Title: TTC21B (Tetratricopeptide repeat protein 21B) in Homo sapiens [Q7Z4L5]

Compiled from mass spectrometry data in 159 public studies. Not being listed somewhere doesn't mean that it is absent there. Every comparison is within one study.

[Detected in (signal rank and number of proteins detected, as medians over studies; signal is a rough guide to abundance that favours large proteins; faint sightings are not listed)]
anterior lens capsule  #440 of 5500 (1 study)
vertebra bone marrow  #1800 of 5400 (1 study)
D283 Med cells  #2500 of 9600 (1 study)
H9 embryonic stem cells  #1800 of 4600 (1 study)
skull  #1900 of 5100 (1 study)
small airway  #1400 of 2600 (1 study)
soleus muscle  #2300 of 5800 (1 study)
vertebra  #2300 of 5700 (1 study)
heart left ventricle  #1600 of 2500 (1 study)
umbilical vein endothelial cells  #2500 of 6500 (1 study)
skull bone marrow  #2100 of 4300 (1 study)
iPSC-derived neural cells  #2900 of 8300 (1 study)
sperm  #2300 of 5000 (5 studies, 1500 to 3100)
honeycomb cyst airway  #2100 of 3500 (1 study)
pelvis  #2800 of 5400 (1 study)
nasal epithelium ALI culture  #2500 of 4300 (1 study)
mesenchymal stem cells  #3100 of 6300 (1 study)
kidney endothelial cells  #3700 of 8500 (1 study)
melanoma cells  #3500 of 7400 (1 study)
iPSC-derived midbrain progenitor cells  #3300 of 6700 (1 study)
nasal epithelium ALI culture (Homo sapiens with Severe acute respiratory syndrome coronavirus 2)  #2700 of 4300 (1 study)
MIA PaCa-2 cells  #3400 of 7000 (1 study)
pancreatic islets  #3400 of 6900 (1 study)
skin tumor  #3400 of 6500 (1 study)
articular chondrocytes  #3600 of 7200 (1 study)
synovial membrane  #3500 of 7000 (1 study)
brain endothelial cells  #4000 of 8500 (1 study)
liver endothelial cells  #3900 of 8400 (1 study)
lung endothelial cells  #4000 of 8500 (1 study)
kidney tubular epithelial cells  #4200 of 9200 (1 study)
LNCaP cells  #3500 of 6300 (3 studies, 2300 to 4100)
aortic endothelial cells  #4100 of 8600 (1 study)
pancreatic cancer cells  #3700 of 7000 (2 studies, 2900 to 4500)
induced neurons  #3900 of 7800 (2 studies)
differentiated neural progenitor cells  #3400 of 5900 (1 study)
bronchoalveolar lavage fluid  #3000 of 4600 (1 study)
retinal pigment epithelium  #3800 of 7100 (1 study)
cardiac endothelial cells  #4100 of 8400 (1 study)
prefrontal cortex  #4100 of 8500 (1 study)
GSC456 glioblastoma stem cells  #3900 of 7000 (1 study)
embryonic stem cells  #4500 of 9300 (2 studies, 4400 to 4600)
renal proximal tubular epithelial cells (Homo sapiens with BK polyomavirus)  #4000 of 7500 (1 study)
LNCaP AI cells  #3900 of 6700 (1 study)
renal proximal tubular epithelial cells  #4100 of 7500 (1 study)
blood outgrowth endothelial cells  #4300 of 8300 (1 study)
cortical organoids  #3300 of 4800 (1 study)
iPSC-derived neuronal cells  #4200 of 7600 (1 study)
HAP1 cells  #4200 of 7600 (3 studies, 4100 to 4600)
Jurkat cells  #4200 of 7700 (3 studies, 3200 to 6300)
PC-3 cells  #3900 of 6500 (2 studies, 2200 to 5600)
HEK293 Flp-In cells  #4500 of 8400 (1 study)
COR-L24 cells  #4500 of 8500 (1 study)
HEK293 cells  #4500 of 8200 (11 studies, middle half 4000 to 5000)
K562 cells  #4200 of 6900 (9 studies, middle half 3700 to 4500)
Flp-In T-REx 293 cells  #4700 of 8300 (1 study)
testis  #3900 of 5700 (1 study)
H1299 cells  #4500 of 7500 (2 studies, 3800 to 5100)
exocrine pancreas  #4200 of 6700 (1 study)
SH-SY5Y cells  #5000 of 9400 (5 studies, 3800 to 5900)
SUM159PT cells  #4200 of 6400 (1 study)
thoracic aorta  #4300 of 6800 (1 study)
embryoid bodies  #4500 of 7200 (1 study)
MDA-MB-468 cells  #5500 of 11000 (1 study)
cardiac organoids  #4300 of 6600 (1 study)
Flp-In 293 cells  #4700 of 7700 (1 study)
KBM-7 cells  #4700 of 7500 (1 study)
foreskin fibroblasts  #4600 of 7200 (1 study)
1321N1 cells  #5700 of 11000 (1 study)
HEK293T cells  #4800 of 7800 (9 studies, middle half 4600 to 5200)
cultured cancer cells  #5000 of 8300 (1 study)
U2OS cells  #4800 of 7800 (4 studies, 1800 to 6800)
cultured breast cell line  #4600 of 6900 (1 study)
pericytes  #4500 of 6500 (1 study)
urothelial cells (Homo sapiens with BK polyomavirus)  #4800 of 7500 (1 study)
kidney  #4400 of 6400 (1 study)
Huh7 cells  #5700 of 10000 (2 studies, 4800 to 6500)
HCT116 cells  #5300 of 9000 (3 studies, 4400 to 6100)
pericytes (Homo sapiens with Severe acute respiratory syndrome coronavirus 2)  #4500 of 6500 (1 study)
HUVEC  #5300 of 8900 (2 studies, 4600 to 6000)
A549 cells (Homo sapiens with Influenza A virus)  #5300 of 8800 (2 studies, 5100 to 5400)
medulloblastoma  #5200 of 8200 (1 study)
iPSC-derived retinal pigment epithelium  #5000 of 7600 (1 study)
urothelial cells  #5000 of 7500 (1 study)
BE(2)-C cells  #5000 of 7400 (1 study)
medulloblastoma tumor  #5300 of 8300 (1 study)
MD55A3 cells  #5100 of 7700 (1 study)
ARPE-19 cells  #5300 of 8300 (1 study)
RKO cells  #4900 of 7000 (1 study)
SK-MEL-28 cells  #6000 of 11000 (1 study)
mammary xenograft tumor (Homo sapiens with Mus musculus)  #5300 of 8100 (1 study)
neural stem cells  #5400 of 8400 (2 studies, 4300 to 6500)
NCI-H660 cells  #5700 of 9500 (1 study)
valve interstitial cells  #5100 of 7600 (1 study)
iPSC-derived astrocytes (Homo sapiens with JC polyomavirus)  #5100 of 7600 (1 study)
fibroblasts (Homo sapiens with Murine respirovirus)  #5100 of 7300 (1 study)
fibroblasts  #5100 of 7300 (1 study)
Merkel cell carcinoma xenograft tumor (Homo sapiens with Mus musculus)  #6200 of 11000 (1 study)
A549 cells  #5300 of 7900 (7 studies, 4100 to 5700)
cerebral organoids  #5300 of 7800 (1 study)
293T cells  #5200 of 7600 (1 study)
293T cells (Homo sapiens with Severe acute respiratory syndrome coronavirus 2)  #5200 of 7600 (1 study)
HMC3 cells  #5500 of 8200 (1 study)
HT-29 cells  #6000 of 9400 (2 studies)
glioblastoma cells  #5800 of 8700 (2 studies, 4900 to 6600)
induced pluripotent stem cells  #5500 of 8000 (4 studies, 4400 to 5700)
PSN1 cells  #5900 of 8900 (1 study)
lentoid bodies  #5900 of 8700 (1 study)
T-REx-293 cells  #5900 of 8900 (1 study)
Mast97 cells  #5900 of 8700 (1 study)
LS180 cells  #6500 of 11000 (1 study)
NCI-H929 cells  #5900 of 8500 (1 study)
A375 cells  #6100 of 9000 (1 study)
iPSC-derived cardiomyocytes  #6700 of 11000 (1 study)
MAST109 cells  #6100 of 8700 (1 study)
SW480 cells  #6100 of 8800 (2 studies, 5900 to 6400)
DLD-1 cells  #6400 of 9300 (2 studies, 6200 to 6500)
MDA-MB-231 cells  #6500 of 9500 (2 studies, 6400 to 6600)

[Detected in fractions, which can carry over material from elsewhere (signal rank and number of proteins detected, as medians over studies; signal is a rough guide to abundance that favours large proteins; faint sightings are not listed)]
T47D cells, mitochondria  #500 of 2100 (1 study)

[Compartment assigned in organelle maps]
cytosol, including cytoskeleton  HCC827 cells, NCI-H322 cells, U251 cells

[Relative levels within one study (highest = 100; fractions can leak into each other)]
MOLT-14 cells 100, PF-382 cells 83, Jurkat cells 74, LC4-1 cells 71, down to NALL-1 cells 27

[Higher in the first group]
EBV infection (2 days) vs uninfected [primary B cells isolated from human peripheral blood and cultured]: 2.4× (n=3)
EBV infection (4 days) vs uninfected [primary B cells isolated from human peripheral blood and cultured]: 3.2× (n=3)
EBV infection (7 days) vs uninfected [primary B cells isolated from human peripheral blood and cultured]: 3× (n=3)
EBV infection (14 days) vs uninfected [primary B cells isolated from human peripheral blood and cultured]: 2.5× (n=3)
60 days of differentiation vs undifferentiated stem cells [human neocortex-derived neuroepithelial stem cell cultures]: 3× (n=3)
120 days of differentiation vs undifferentiated stem cells [human neocortex-derived neuroepithelial stem cell cultures]: 2.9× (n=2)
5 µM FRB44 vs untreated [patient-derived GNS166 glioma stem cells cultured as adherent neural stem cell cultures]: 1.6× (n=4)
5 µM FRB56 vs untreated [patient-derived GNS166 glioma stem cells cultured as adherent neural stem cell cultures]: 1.6× (n=4)
gefitinib-resistant HCC827/GR vs parental HCC827 [human HCC827 lung adenocarcinoma cells]: 1.7× (n=3)
Ngn2-induced neurons (18 days) vs hiPSCs [human hiPSC-derived Ngn2-induced neurons vs human hiPSCs]: 7.6× (n=2)
LNCaP prostate cancer cells vs benign RWPE-1 cells, both in MEM [human LNCaP prostate cancer cells vs human RWPE-1 benign prostate epithelial cells]: 1.6× (n=3)
ONECUT2 induction with doxycycline vs uninduced [human NCI-H510 small cell lung cancer cells with doxycycline-inducible ONECUT2]: 1.9× (n=4)
day 8 vs day 0 of neuronal induction, 2D culture [human ReNcell neural stem cells differentiated into neurons]: 1.5× (n=2)
day 18 vs day 0 of neuronal induction, 2D culture [human ReNcell neural stem cells differentiated into neurons]: 1.4× (n=2)
reconditioning with whole blood vs decellularized [tissue-engineered human veins]: 1.6× (n=15)

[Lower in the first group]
STIL vs FOXJ1-negative epithelium [laser-microdissected epithelial cells from human fallopian tube lesions and high-grade serous carcinoma]: 1.6× (n=8)
invasive carcinoma vs FOXJ1-negative epithelium [laser-microdissected epithelial cells from human fallopian tube lesions and high-grade serous carcinoma]: 2.1× (n=6)
CB039 (24 h) vs DMSO [human HCT-116 colon cancer cells]: 1.7× (n=4)
CB093 (24 h) vs DMSO [human HCT-116 colon cancer cells]: 1.9× (n=4)
diclofenac plus interleukin-6 vs interleukin-6 alone [human HepG2 hepatoma cells]: 2.1× (n=3)
diclofenac vs DMSO vehicle [human HepG2 hepatoma cells]: 1.9× (n=3)
DMAG-17 (3 days) vs untreated [proliferative early-passage human IMR90 lung fibroblasts]: 1.8× (n=3)
induced hepatocytes vs iPSCs, both control [induced hepatocytes differentiated from human iPSCs in culture vs human induced pluripotent stem cells]: quantified only in iPSC control (n=5)
iPSC 201B7 vs parental dermal fibroblasts [human induced pluripotent stem cells 201B7 vs human dermal fibroblasts HDF1388 in culture]: 2.3× (n=3)
day 60 vs day 5 of maturation, cTnC D65A mutant [human iPSC-derived cardiomyocytes]: 6.4× (n=3)
day 17 of differentiation vs day 0 [human induced pluripotent stem cells differentiated into keratinocytes in culture]: 2.3× (n=5)
day 7 of neuronal differentiation vs undifferentiated iPSCs [human KOLF2.1J iPSCs differentiated into neurons in culture]: 1.9× (n=5)
day 10 of neuronal differentiation vs undifferentiated iPSCs [human KOLF2.1J iPSCs differentiated into neurons in culture]: 1.7× (n=5)
day 14 of neuronal differentiation vs undifferentiated iPSCs [human KOLF2.1J iPSCs differentiated into neurons in culture]: 1.7× (n=5)
day 21 of neuronal differentiation vs undifferentiated iPSCs [human KOLF2.1J iPSCs differentiated into neurons in culture]: 1.8× (n=5)
day 28 of neuronal differentiation vs undifferentiated iPSCs [human KOLF2.1J iPSCs differentiated into neurons in culture]: 2× (n=5)
day 4 of differentiation vs day 0 iPSCs [human Ff-I01 iPSCs differentiated into hepatocyte-like cells in 2D culture]: 1.5× (n=2)
day 21 of differentiation vs day 0 iPSCs [human Ff-I01 iPSCs differentiated into hepatocyte-like cells in 2D culture]: 2.1× (n=3)
compound T (48 h) vs DMSO [human LNCaP cells]: 1.7× (n=3)
fibrotic honeycomb airways vs fibrotic uninvolved airways [airway cells laser-microdissected from human lung tissue sections]: 2.4× (n=10)
tamoxifen-resistant (TAMR) vs parental, both serum-starved and unstimulated [human MCF7 breast cancer cells]: 1.8× (n=3)
5 uM brequinar (24 h) vs DMSO [human PaTu-8988T pancreatic cancer cells]: 1.3× (n=3)
compound T (48 h) vs DMSO [human PC3 cells]: 2.1× (n=3)
JNJ-64619178 plus indisulam (96 h) vs DMSO [human PSN1 pancreatic cancer cells]: 1.7× (n=8)
CTCF degradation by IAA (48 h) vs untreated [human SEM B-cell acute lymphoblastic leukemia cells carrying an auxin-inducible degron on CTCF]: 1.4× (n=3)
acidic pH 6.4 vs pH 7.4, both in hypoxia [human SW1222 colorectal cancer cells]: 2.3× (n=3)
H2O2 (60 min) vs untreated [chromatin fraction of human U2OS cells]: 2.2× (n=4)

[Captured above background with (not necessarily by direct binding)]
ARNTL pull-down vs IgG, enzalutamide-resistant 42D cells [RIME pull-downs from human 42D enzalutamide-resistant prostate cancer cells]: quantified only in ARNTL 42D (n=4)
wild-type IFT140 pull-down vs RAF1 control pull-down [Strep/Flag affinity pull-downs from stable HEK293 cells]: 20× (n=36)
LCA5 pull-down vs RAF1 control pull-down, in Cas9 control cells [Strep/FLAG-tag pull-downs from human HEK293T cells]: quantified only in control LCA5 (n=4)
LCA5 pull-down vs RAF1 control pull-down, in TTC30B knockout cells [Strep/FLAG-tag pull-downs from human HEK293T cells]: quantified only in B-KO LCA5 (n=4)
LCA5 pull-down vs RAF1 control pull-down, in TTC30A/B double knockout cells [Strep/FLAG-tag pull-downs from human HEK293T cells]: quantified only in double-KO LCA5 (n=4)
EV RNA-tagged pull-down vs control, 5 h co-incubation [RNA-binding protein pull-downs from human Jurkat T cells co-incubated with EVs from RBE cells]: quantified only in EV RNA 5 h (n=3)

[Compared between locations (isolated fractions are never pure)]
FOXJ1-positive vs FOXJ1-negative epithelium [laser-microdissected epithelial cells from human fallopian tube lesions and high-grade serous carcinoma]: 2.3× higher (n=25)
islets vs exocrine tissue, non-pregnant [Homo sapiens]: 1.5× higher (n=6)